Epha1 (Ephrin type-A receptor 1), Mus musculus

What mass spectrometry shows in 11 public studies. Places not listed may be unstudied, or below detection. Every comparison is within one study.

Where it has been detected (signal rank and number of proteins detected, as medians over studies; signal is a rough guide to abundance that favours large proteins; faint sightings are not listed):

  urine  no. 960 of 2000 (1 study)
  posterior presomitic mesoderm  no. 2900 of 7400 (1 study)
  anterior presomitic mesoderm  no. 3400 of 7500 (1 study)
  somites  no. 4300 of 7500 (1 study)
  muscle stem cells  no. 4200 of 6900 (1 study)
  colon epithelial cells  no. 4900 of 7700 (1 study)
  lung  no. 5600 of 9100 (2 studies, 5000 to 6100)

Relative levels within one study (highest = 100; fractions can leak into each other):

  posterior presomitic mesoderm 100, anterior presomitic mesoderm 72, somites 36
  fractions of 4T1 cells: small extracellular vesicles 100, large extracellular vesicles 43, motile vesicles 39, blebbisomes 25, down to 2800 g pellet 15

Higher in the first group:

  4 weeks vs 1 week of age — kidney of C57BL/6J mice — 2.4x (n=10)

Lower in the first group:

  bleomycin-induced fibrosis at day 28 vs healthy day 0 — lung tissue of mice — 2.3x (n=4)
  imiquimod with vehicle gel vs vehicle gel only — back skin of adult mice — 1.5x (n=6)

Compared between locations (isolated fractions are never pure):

  MoVes vs small EVs — extracellular vesicles from mouse 4T1 breast cancer cells — 2.3x lower (n=3)

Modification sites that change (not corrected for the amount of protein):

  S907 phosphorylation (Q60750): 72 h of epiblast-like cell induction vs untreated — mouse embryonic stem cells (E14TG2a) differentiated towards epiblast-like cells — quantified only in 72 h (n=4)
  S907 phosphorylation (Q60750): 4OHT induction of cRAF-ErT2 (2 h) vs non-induced, both with DMSO — Erk1-knockout, Erk2-null mouse embryonic stem cells expressing analogue-sensitive Erk2 Q103A and inducible cRAF-ErT2 — 2.8x higher (n=3)
  S907 phosphorylation (UID98358): 1 Gy X-rays vs unirradiated, 4 h after irradiation — mouse IB10 embryonic stem cells — 3x lower (n=6)
  S907 phosphorylation (UID98358): 1 Gy X-rays vs unirradiated, 4 h after irradiation, in Xrcc5 (Ku80) knockout cells — Xrcc5 (Ku80) knockout mouse IB10 embryonic stem cells — 7.2x lower (n=4)
  S911 phosphorylation (Q60750): 72 h of epiblast-like cell induction vs untreated — mouse embryonic stem cells (E14TG2a) differentiated towards epiblast-like cells — quantified only in 72 h (n=4)
  S911 phosphorylation (UID98360): 1 Gy X-rays vs unirradiated, 4 h after irradiation — mouse IB10 embryonic stem cells — 3.2x lower (n=6)
  S911 phosphorylation (UID98360): 1 Gy X-rays vs unirradiated, 4 h after irradiation, in Xrcc5 (Ku80) knockout cells — Xrcc5 (Ku80) knockout mouse IB10 embryonic stem cells — 7.2x lower (n=4)